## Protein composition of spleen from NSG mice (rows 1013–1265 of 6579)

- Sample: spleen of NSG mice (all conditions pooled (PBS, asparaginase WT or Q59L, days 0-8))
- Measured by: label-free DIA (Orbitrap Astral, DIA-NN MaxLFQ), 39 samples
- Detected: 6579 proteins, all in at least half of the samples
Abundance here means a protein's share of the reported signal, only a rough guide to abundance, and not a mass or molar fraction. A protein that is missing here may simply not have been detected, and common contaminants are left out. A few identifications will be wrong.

| rank | gene | protein | share (ppm) | detected in |
| --- | --- | --- | --- | --- |
| 1013 | Pfkl | ATP-dependent 6-phosphofructokinase, liver type | 170 | 39/39 |
| 1014 | Sf3b3 | Splicing factor 3B subunit 3 | 170 | 39/39 |
| 1015 | Lrrc59 | Leucine-rich repeat-containing protein 59 | 170 | 39/39 |
| 1016 | Rap1gds1 | Rap1 GTPase-GDP dissociation stimulator 1 | 170 | 39/39 |
| 1017 | Mad2l1 | Mitotic spindle assembly checkpoint protein MAD2A | 170 | 39/39 |
| 1018 | Hnrnpr | Heterogeneous nuclear ribonucleoprotein Q | 170 | 39/39 |
| 1019 | Psat1 | Phosphoserine aminotransferase | 170 | 39/39 |
| 1020 | Slc25a12 | Electrogenic aspartate/glutamate antiporter SLC25A12, mitochondrial | 170 | 39/39 |
| 1021 | Cpq | Carboxypeptidase Q | 170 | 39/39 |
| 1022 | Capn1 | Calpain-1 catalytic subunit | 170 | 39/39 |
| 1023 | Rpl31 | Large ribosomal subunit protein eL31 | 170 | 39/39 |
| 1024 | Hcfc1 | Host cell factor 1 | 170 | 39/39 |
| 1025 | Tbcb | Tubulin-folding cofactor B | 170 | 39/39 |
| 1026 | Abcf1 | ATP-binding cassette sub-family F member 1 | 170 | 39/39 |
| 1027 | Prep | Prolyl endopeptidase | 170 | 39/39 |
| 1028 | Tcea1 | Transcription elongation factor A protein 1 | 170 | 39/39 |
| 1029 | Tpp2 | Tripeptidyl-peptidase 2 | 170 | 39/39 |
| 1030 | Eftud2 | 116 kDa U5 small nuclear ribonucleoprotein component | 160 | 39/39 |
| 1031 | Hspa1b/Hspa1a | Heat shock 70 kDa protein 1B | 160 | 39/39 |
| 1032 | Ndufa12 | NADH dehydrogenase [ubiquinone] 1 alpha subcomplex subunit 12 | 160 | 39/39 |
| 1033 | Hsd17b11 | Estradiol 17-beta-dehydrogenase 11 | 160 | 39/39 |
| 1034 | Slc7a5 | Large neutral amino acids transporter small subunit 1 | 160 | 39/39 |
| 1035 | Luc7l2 | Putative RNA-binding protein Luc7-like 2 | 160 | 39/39 |
| 1036 | C1qb | Complement C1q subcomponent subunit B | 160 | 39/39 |
| 1037 | Rbbp7 | Histone-binding protein RBBP7 | 160 | 39/39 |
| 1038 | Ykt6 | Synaptobrevin homolog YKT6 | 160 | 39/39 |
| 1039 | Sae1 | SUMO-activating enzyme subunit 1 | 160 | 39/39 |
| 1040 | Pcyt1a | Choline-phosphate cytidylyltransferase A | 160 | 39/39 |
| 1041 | Gmppb | Mannose-1-phosphate guanylyltransferase catalytic subunit beta | 160 | 39/39 |
| 1042 | Serpinh1 | Serpin H1 | 160 | 39/39 |
| 1043 | Sh3bgrl | Adapter Sh3bgrl | 160 | 39/39 |
| 1044 | Pabpc4 | Polyadenylate-binding protein | 160 | 39/39 |
| 1045 | Mtatp8 | ATP synthase F(0) complex subunit 8 | 160 | 39/39 |
| 1046 | Xdh | Xanthine dehydrogenase/oxidase | 160 | 39/39 |
| 1047 | Gp1bb | Platelet glycoprotein Ib beta chain | 160 | 39/39 |
| 1048 | Cul3 | Cullin-3 | 160 | 39/39 |
| 1049 | Fxr1 | RNA-binding protein FXR1 | 160 | 39/39 |
| 1050 | Hp1bp3 | Heterochromatin protein 1-binding protein 3 | 160 | 39/39 |
| 1051 | Ppp2r2a | Serine/threonine-protein phosphatase 2A 55 kDa regulatory subunit B alpha isoform | 160 | 39/39 |
| 1052 | Prkag1 | 5'-AMP-activated protein kinase subunit gamma-1 | 160 | 39/39 |
| 1053 | U2af2 | Splicing factor U2AF 65 kDa subunit | 160 | 39/39 |
| 1054 | Gmfb | Glia maturation factor beta | 160 | 39/39 |
| 1055 | Esyt1 | Extended synaptotagmin-1 | 160 | 39/39 |
| 1056 | Rab21 | Ras-related protein Rab-21 | 160 | 39/39 |
| 1057 | Armc10 | Armadillo repeat-containing protein 10 | 160 | 39/39 |
| 1058 | Usp14 | Ubiquitin carboxyl-terminal hydrolase 14 | 160 | 39/39 |
| 1059 | Orm1 | Alpha-1-acid glycoprotein 1 | 160 | 39/39 |
| 1060 | Kif5b | Kinesin-1 heavy chain | 160 | 39/39 |
| 1061 | Psmb5 | Proteasome subunit beta type-5 | 160 | 39/39 |
| 1062 | Cybb | NADPH oxidase 2 | 160 | 39/39 |
| 1063 | Rab2a | Ras-related protein Rab-2A | 160 | 39/39 |
| 1064 | Erap1 | Endoplasmic reticulum aminopeptidase 1 | 160 | 39/39 |
| 1065 | Sdcbp | Syntenin-1 | 160 | 39/39 |
| 1066 | Adss1 | Adenylosuccinate synthetase isozyme 1 | 160 | 39/39 |
| 1067 | Eif3i | Eukaryotic translation initiation factor 3 subunit I | 160 | 39/39 |
| 1068 | Isoc1 | Isochorismatase domain-containing protein 1 | 160 | 39/39 |
| 1069 | Tf | Serotransferrin | 160 | 39/39 |
| 1070 | Ddx1 | ATP-dependent RNA helicase DDX1 | 160 | 39/39 |
| 1071 | Fscn1 | Fascin | 160 | 39/39 |
| 1072 | Ethe1 | Persulfide dioxygenase ETHE1, mitochondrial | 160 | 39/39 |
| 1073 | Sarnp | SAP domain-containing ribonucleoprotein | 160 | 39/39 |
| 1074 | Sart3 | Spliceosome associated factor 3, U4/U6 recycling protein | 160 | 39/39 |
| 1075 | Csnk2a1 | Casein kinase II subunit alpha | 160 | 39/39 |
| 1076 | Ndufb5 | NADH dehydrogenase [ubiquinone] 1 beta subcomplex subunit 5, mitochondrial | 160 | 39/39 |
| 1077 | Ttn | Titin | 160 | 39/39 |
| 1078 | Pgm1 | Phosphoglucomutase-1 | 160 | 39/39 |
| 1079 | Necap2 | Adaptin ear-binding coat-associated protein 2 | 160 | 39/39 |
| 1080 | Dbt | Lipoamide acyltransferase component of branched-chain alpha-keto acid dehydrogenase complex, mitochondrial | 160 | 39/39 |
| 1081 | Rida | 2-iminobutanoate/2-iminopropanoate deaminase | 160 | 39/39 |
| 1082 | Gna11 | Guanine nucleotide-binding protein subunit alpha-11 | 160 | 39/39 |
| 1083 | Coch | Cochlin | 160 | 39/39 |
| 1084 | Blmh | Bleomycin hydrolase | 160 | 39/39 |
| 1085 | Cbx3 | Chromobox protein homolog 3 | 160 | 39/39 |
| 1086 | Vamp8 | Vesicle-associated membrane protein 8 | 160 | 39/39 |
| 1087 | Xpo1 | Exportin-1 | 160 | 39/39 |
| 1088 | Ago2 | Protein argonaute-2 | 160 | 39/39 |
| 1089 | Puf60 | Poly(U)-binding-splicing factor PUF60 | 160 | 39/39 |
| 1090 | Mvp | Major vault protein | 160 | 39/39 |
| 1091 | Cacybp | Calcyclin-binding protein | 160 | 39/39 |
| 1092 | Pibf1 | Progesterone immunomodulatory binding factor 1 | 160 | 39/39 |
| 1093 | Klf5 | Krueppel-like factor 5 | 160 | 28/39 |
| 1094 | Plcg2 | 1-phosphatidylinositol 4,5-bisphosphate phosphodiesterase gamma-2 | 160 | 39/39 |
| 1095 | Add1 | Alpha-adducin | 160 | 39/39 |
| 1096 | Cnot1 | CCR4-NOT transcription complex subunit 1 | 160 | 39/39 |
| 1097 | Plec | Plectin | 160 | 39/39 |
| 1098 | Slc2a3 | Solute carrier family 2, facilitated glucose transporter member 3 | 150 | 39/39 |
| 1099 | Lypla1 | Acyl-protein thioesterase 1 | 150 | 39/39 |
| 1100 | Dctn1 | Dynactin subunit 1 | 150 | 39/39 |
| 1101 | Smc1a | Structural maintenance of chromosomes protein 1A | 150 | 39/39 |
| 1102 | Dnajb1 | DnaJ homolog subfamily B member 1 | 150 | 39/39 |
| 1103 | Chchd3 | MICOS complex subunit Mic19 | 150 | 39/39 |
| 1104 | Wdr12 | Ribosome biogenesis protein WDR12 | 150 | 39/39 |
| 1105 | Smc4 | Structural maintenance of chromosomes protein 4 | 150 | 39/39 |
| 1106 | Rif1 | Telomere-associated protein RIF1 | 150 | 39/39 |
| 1107 | Akap12 | A-kinase anchor protein 12 | 150 | 39/39 |
| 1108 | Ifi47 | GTP-binding protein | 150 | 39/39 |
| 1109 | Eps15 | Epidermal growth factor receptor substrate 15 | 150 | 39/39 |
| 1110 | Grk2 | Beta-adrenergic receptor kinase 1 | 150 | 39/39 |
| 1111 | Lima1 | LIM domain and actin-binding protein 1 | 150 | 39/39 |
| 1112 | Camk1 | Calcium/calmodulin-dependent protein kinase type 1 | 150 | 39/39 |
| 1113 | Actl6a | Actin-like protein 6A | 150 | 39/39 |
| 1114 | Coro7 | Coronin-7 | 150 | 39/39 |
| 1115 | Ube2m | NEDD8-conjugating enzyme Ubc12 | 150 | 39/39 |
| 1116 | Nasp | Nuclear autoantigenic sperm protein | 150 | 39/39 |
| 1117 | Idh3b | Isocitrate dehydrogenase [NAD] subunit, mitochondrial | 150 | 39/39 |
| 1118 | Cbr3 | Carbonyl reductase [NADPH] 3 | 150 | 39/39 |
| 1119 | Plpbp | Pyridoxal phosphate homeostasis protein | 150 | 39/39 |
| 1120 | Ahsg | Alpha-2-HS-glycoprotein | 150 | 39/39 |
| 1121 | Gpd1l | Glycerol-3-phosphate dehydrogenase 1-like protein | 150 | 39/39 |
| 1122 | Bub3 | Mitotic checkpoint protein BUB3 | 150 | 39/39 |
| 1123 | Acadvl | Very long-chain specific acyl-CoA dehydrogenase, mitochondrial | 150 | 39/39 |
| 1124 | Atox1 | Copper transport protein ATOX1 | 150 | 39/39 |
| 1125 | Uba7 | Ubiquitin-like modifier-activating enzyme 7 | 150 | 39/39 |
| 1126 | Ptpn1 | Tyrosine-protein phosphatase non-receptor type 1 | 150 | 39/39 |
| 1127 | Btk | Tyrosine-protein kinase BTK | 150 | 39/39 |
| 1128 | Cd47 | Leukocyte surface antigen CD47 | 150 | 39/39 |
| 1129 | Plg | Plasminogen | 150 | 39/39 |
| 1130 | Ptpn11 | Tyrosine-protein phosphatase non-receptor type 11 | 150 | 39/39 |
| 1131 | Smc2 | Structural maintenance of chromosomes protein 2 | 150 | 39/39 |
| 1132 | Etfdh | Electron transfer flavoprotein-ubiquinone oxidoreductase, mitochondrial | 150 | 39/39 |
| 1133 | Cisd2 | CDGSH iron-sulfur domain-containing protein 2 | 150 | 39/39 |
| 1134 | Sf3a1 | Splicing factor 3A subunit 1 | 150 | 39/39 |
| 1135 | Ghitm | Growth hormone-inducible transmembrane protein | 150 | 39/39 |
| 1136 | Strap | Serine-threonine kinase receptor-associated protein | 150 | 39/39 |
| 1137 | Eif5b | Eukaryotic translation initiation factor 5B | 150 | 39/39 |
| 1138 | Usp9x | Ubiquitin carboxyl-terminal hydrolase 9X | 150 | 39/39 |
| 1139 | Pitpna | Phosphatidylinositol transfer protein alpha isoform | 150 | 39/39 |
| 1140 | Prkar2a | cAMP-dependent protein kinase type II-alpha regulatory subunit | 150 | 39/39 |
| 1141 | Tgfb1 | Transforming growth factor beta-1 proprotein | 150 | 39/39 |
| 1142 | Apex1 | DNA repair nuclease/redox regulator APEX1 | 150 | 39/39 |
| 1143 | Got1 | Aspartate aminotransferase, cytoplasmic | 150 | 39/39 |
| 1144 | Hp | Haptoglobin | 150 | 39/39 |
| 1145 | Uap1l1 | UDP-N-acetylhexosamine pyrophosphorylase-like protein 1 | 150 | 39/39 |
| 1146 | Atp6v1h | V-type proton ATPase subunit H | 150 | 39/39 |
| 1147 | Gusb | Beta-glucuronidase | 150 | 39/39 |
| 1148 | Psmd6 | 26S proteasome non-ATPase regulatory subunit 6 | 150 | 39/39 |
| 1149 | Msh2 | DNA mismatch repair protein Msh2 | 150 | 37/39 |
| 1150 | Nhlrc2 | NHL repeat-containing protein 2 | 150 | 39/39 |
| 1151 | Serpine2 | Glia-derived nexin | 150 | 39/39 |
| 1152 | Exoc2 | Exocyst complex component 2 | 150 | 39/39 |
| 1153 | Tnpo1 | Transportin-1 | 150 | 39/39 |
| 1154 | Rab3il1 | Guanine nucleotide exchange factor for Rab-3A | 150 | 38/39 |
| 1155 | Hcls1 | Hematopoietic lineage cell-specific protein | 150 | 39/39 |
| 1156 | Plaa | Phospholipase A-2-activating protein | 150 | 39/39 |
| 1157 | Gbp2 | Guanylate-binding protein 2 | 150 | 39/39 |
| 1158 | Ndufa7 | NADH dehydrogenase [ubiquinone] 1 alpha subcomplex subunit 7 | 150 | 39/39 |
| 1159 | Manf | Mesencephalic astrocyte-derived neurotrophic factor | 150 | 39/39 |
| 1160 | Sf3a2 | Splicing factor 3A subunit 2 | 150 | 39/39 |
| 1161 | Acsl1 | Long-chain-fatty-acid--CoA ligase 1 | 150 | 39/39 |
| 1162 | Elmo1 | Engulfment and cell motility protein 1 | 150 | 39/39 |
| 1163 | Samm50 | Sorting and assembly machinery component 50 homolog | 150 | 39/39 |
| 1164 | Tapbp | Tapasin | 150 | 39/39 |
| 1165 | Dync1li1 | Cytoplasmic dynein 1 light intermediate chain 1 | 150 | 39/39 |
| 1166 | Thop1 | Thimet oligopeptidase | 150 | 39/39 |
| 1167 | Cstb | Cystatin-B | 150 | 39/39 |
| 1168 | Twf2 | Twinfilin-2 | 150 | 39/39 |
| 1169 | Por | NADPH--cytochrome P450 reductase | 140 | 39/39 |
| 1170 | Src | Proto-oncogene tyrosine-protein kinase Src | 140 | 39/39 |
| 1171 | Snx1 | Sorting nexin-1 | 140 | 39/39 |
| 1172 | Fhod1 | FH1/FH2 domain-containing protein 1 | 140 | 39/39 |
| 1173 | Xpo7 | Exportin-7 | 140 | 39/39 |
| 1174 | Cd2ap | CD2-associated protein | 140 | 39/39 |
| 1175 | Alox12 | Polyunsaturated fatty acid lipoxygenase ALOX12 | 140 | 39/39 |
| 1176 | Lzic | Protein LZIC | 140 | 39/39 |
| 1177 | Cab39 | Calcium-binding protein 39 | 140 | 39/39 |
| 1178 | Kpna3 | Importin subunit alpha-4 | 140 | 39/39 |
| 1179 | Ranbp2 | E3 SUMO-protein ligase RanBP2 | 140 | 39/39 |
| 1180 | Znf207 | BUB3-interacting and GLEBS motif-containing protein ZNF207 | 140 | 39/39 |
| 1181 | Hm13 | Signal peptide peptidase | 140 | 39/39 |
| 1182 | Acot7 | Cytosolic acyl coenzyme A thioester hydrolase | 140 | 39/39 |
| 1183 | Cyria | CYFIP-related Rac1 interactor A | 140 | 39/39 |
| 1184 | Sh3glb1 | Endophilin-B1 | 140 | 39/39 |
| 1185 | Ndufs1 | NADH-ubiquinone oxidoreductase 75 kDa subunit, mitochondrial | 140 | 39/39 |
| 1186 | Vps25 | Vacuolar protein-sorting-associated protein 25 | 140 | 39/39 |
| 1187 | Eif3j1/Eif3j2 | Eukaryotic translation initiation factor 3 subunit J-A | 140 | 39/39 |
| 1188 | Mical1 | [F-actin]-monooxygenase MICAL1 | 140 | 39/39 |
| 1189 | Mta2 | Metastasis-associated protein MTA2 | 140 | 39/39 |
| 1190 | Rasa3 | Ras GTPase-activating protein 3 | 140 | 39/39 |
| 1191 | Arap1 | Arf-GAP with Rho-GAP domain, ANK repeat and PH domain-containing protein 1 | 140 | 39/39 |
| 1192 | Nup88 | Nuclear pore complex protein Nup88 | 140 | 38/39 |
| 1193 | Poglut1 | Protein O-glucosyltransferase 1 | 140 | 38/39 |
| 1194 | Ptges3 | Prostaglandin E synthase 3 | 140 | 39/39 |
| 1195 | Asph | Aspartyl/asparaginyl beta-hydroxylase | 140 | 39/39 |
| 1196 | Nfs1 | Cysteine desulfurase | 140 | 39/39 |
| 1197 | Gltp | Glycolipid transfer protein | 140 | 39/39 |
| 1198 | Preb | Guanine nucleotide-exchange factor SEC12 | 140 | 39/39 |
| 1199 | Memo1 | Protein MEMO1 | 140 | 39/39 |
| 1200 | Map2k4 | Dual specificity mitogen-activated protein kinase kinase 4 | 140 | 39/39 |
| 1201 | Dera | Deoxyribose-phosphate aldolase | 140 | 39/39 |
| 1202 | Etf1 | Eukaryotic peptide chain release factor subunit 1 | 140 | 39/39 |
| 1203 | Tmed2 | Transmembrane emp24 domain-containing protein 2 | 140 | 39/39 |
| 1204 | Ddi2 | Protein DDI1 homolog 2 | 140 | 39/39 |
| 1205 | Sec14l2 | SEC14-like protein 2 | 140 | 39/39 |
| 1206 | Stk10 | Serine/threonine-protein kinase 10 | 140 | 39/39 |
| 1207 | Eci2 | Enoyl-CoA delta isomerase 2 | 140 | 39/39 |
| 1208 | Ppa1 | Inorganic pyrophosphatase | 140 | 39/39 |
| 1209 | Cox7a2 | Cytochrome c oxidase subunit 7A2, mitochondrial | 140 | 38/39 |
| 1210 | Apcs | Serum amyloid P-component | 140 | 39/39 |
| 1211 | Kdm1a | Lysine-specific histone demethylase 1A | 140 | 39/39 |
| 1212 | Trap1 | Heat shock protein 75 kDa, mitochondrial | 140 | 39/39 |
| 1213 | Lmnb2 | Lamin-B2 | 140 | 39/39 |
| 1214 | Rps6ka3 | Ribosomal protein S6 kinase alpha-3 | 140 | 39/39 |
| 1215 | Aldh4a1 | Delta-1-pyrroline-5-carboxylate dehydrogenase, mitochondrial | 140 | 39/39 |
| 1216 | Mtdh | Protein LYRIC | 140 | 39/39 |
| 1217 | Clint1 | Clathrin interactor 1 | 140 | 39/39 |
| 1218 | Rpa1 | Replication protein A 70 kDa DNA-binding subunit | 140 | 39/39 |
| 1219 | Pla2g15 | Lysosomal phospholipase A and acyltransferase | 140 | 39/39 |
| 1220 | Azgp1 | Zinc-alpha-2-glycoprotein | 140 | 39/39 |
| 1221 | Lrrc47 | Leucine-rich repeat-containing protein 47 | 140 | 39/39 |
| 1222 | Colgalt1 | Procollagen galactosyltransferase 1 | 140 | 39/39 |
| 1223 | Gstt2 | Glutathione S-transferase theta-2 | 140 | 39/39 |
| 1224 | Rbm34 | RNA-binding protein 34 | 140 | 28/39 |
| 1225 | Aldh1a7 | Aldehyde dehydrogenase, cytosolic 1 | 140 | 39/39 |
| 1226 | Hnrnpdl | Heterogeneous nuclear ribonucleoprotein D-like | 140 | 39/39 |
| 1227 | BC034090 | cDNA sequence BC034090 | 140 | 35/39 |
| 1228 | Napsa | Napsin-A | 140 | 39/39 |
| 1229 | Ube2o | (E3-independent) E2 ubiquitin-conjugating enzyme UBE2O | 140 | 39/39 |
| 1230 | Cpt2 | Carnitine O-palmitoyltransferase 2, mitochondrial | 140 | 39/39 |
| 1231 | Ppp6r1 | Serine/threonine-protein phosphatase 6 regulatory subunit 1 | 140 | 39/39 |
| 1232 | Vcpip1 | Deubiquitinating protein VCPIP1 | 140 | 39/39 |
| 1233 | Snap23 | Synaptosomal-associated protein 23 | 140 | 39/39 |
| 1234 | Slc12a2 | Solute carrier family 12 member 2 | 140 | 39/39 |
| 1235 | Ctps1 | CTP synthase 1 | 140 | 39/39 |
| 1236 | Sgpl1 | Sphingosine-1-phosphate lyase 1 | 140 | 39/39 |
| 1237 | Map1s | Microtubule-associated protein 1S | 140 | 39/39 |
| 1238 | Dnaja2 | DnaJ homolog subfamily A member 2 | 140 | 39/39 |
| 1239 | Pea15 | Astrocytic phosphoprotein PEA-15 | 140 | 39/39 |
| 1240 | Matr3 | Matrin-3 | 140 | 39/39 |
| 1241 | Cdk2 | Cyclin-dependent kinase 2 | 140 | 39/39 |
| 1242 | Pfkp | ATP-dependent 6-phosphofructokinase, platelet type | 140 | 39/39 |
| 1243 | Psap | Prosaposin | 140 | 35/39 |
| 1244 | Tubb6 | Tubulin beta-6 chain | 140 | 39/39 |
| 1245 | Sod2 | Superoxide dismutase [Mn], mitochondrial | 140 | 39/39 |
| 1246 | Cops7a | COP9 signalosome complex subunit 7a | 140 | 39/39 |
| 1247 | Uchl5 | Ubiquitin carboxyl-terminal hydrolase isozyme L5 | 140 | 39/39 |
| 1248 | Acss1 | Acetyl-coenzyme A synthetase 2-like, mitochondrial | 140 | 39/39 |
| 1249 | Fkbp3 | Peptidyl-prolyl cis-trans isomerase FKBP3 | 130 | 39/39 |
| 1250 | Spr | Sepiapterin reductase | 130 | 39/39 |
| 1251 | Ppp1r7 | Protein phosphatase 1 regulatory subunit 7 | 130 | 39/39 |
| 1252 | Kank2 | KN motif and ankyrin repeat domain-containing protein 2 | 130 | 39/39 |
| 1253 | Mydgf | Myeloid-derived growth factor | 130 | 39/39 |
| 1254 | Psmc6 | 26S proteasome regulatory subunit 10B | 130 | 39/39 |
| 1255 | Crkl | Crk-like protein | 130 | 39/39 |
| 1256 | Epb41l3 | Band 4.1-like protein 3 | 130 | 39/39 |
| 1257 | Uso1 | General vesicular transport factor p115 | 130 | 39/39 |
| 1258 | Lonp1 | Lon protease homolog, mitochondrial | 130 | 39/39 |
| 1259 | Smarcc2 | SWI/SNF complex subunit SMARCC2 | 130 | 39/39 |
| 1260 | Larp1 | La-related protein 1 | 130 | 39/39 |
| 1261 | Ifitm3 | Interferon-induced transmembrane protein 3 | 130 | 34/39 |
| 1262 | Sfxn1 | Sideroflexin-1 | 130 | 39/39 |
| 1263 | Tmx1 | Thioredoxin-related transmembrane protein 1 | 130 | 39/39 |
| 1264 | Dnah5 | Dynein axonemal heavy chain 5 | 130 | 39/39 |
| 1265 | Rfc3 | Replication factor C subunit 3 | 130 | 38/39 |